== Hao1 2-Hydroxyacid oxidase 1, Rattus norvegicus [B0BNF9] ==

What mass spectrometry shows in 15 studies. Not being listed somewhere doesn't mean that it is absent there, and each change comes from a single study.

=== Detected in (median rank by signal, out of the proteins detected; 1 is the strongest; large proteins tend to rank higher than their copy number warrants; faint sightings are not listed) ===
* liver; rank 250 of 3400 (11 studies, middle half 160 to 340)
* primary hepatocytes; rank 240 of 2200 (1 study)
* liver microtissues; rank 400 of 880 (1 study)

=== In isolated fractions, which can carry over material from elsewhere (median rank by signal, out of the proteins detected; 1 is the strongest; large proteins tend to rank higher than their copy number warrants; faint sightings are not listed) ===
* liver, microsomes; rank 470 of 5400 (1 study)

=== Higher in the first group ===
* 2 µM tebufenpyrad (24 h) vs DMSO solvent control — culture medium (secretome) of primary rat hepatocytes — 1.5-fold (n=3)

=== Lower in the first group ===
* pork protein diet vs casein diet — liver of male Sprague-Dawley rats — 1.7-fold (n=10)
* ZSF1 obese HFpEF vs WKY control — liver of rats — 1.6-fold (n=5)

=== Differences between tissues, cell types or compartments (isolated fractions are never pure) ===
* brain vs liver — Rattus norvegicus — quantified only in liver (n=3)
* kidney vs liver — Rattus norvegicus — quantified only in liver (n=3)
* testis vs liver — Rattus norvegicus — quantified only in liver (n=3)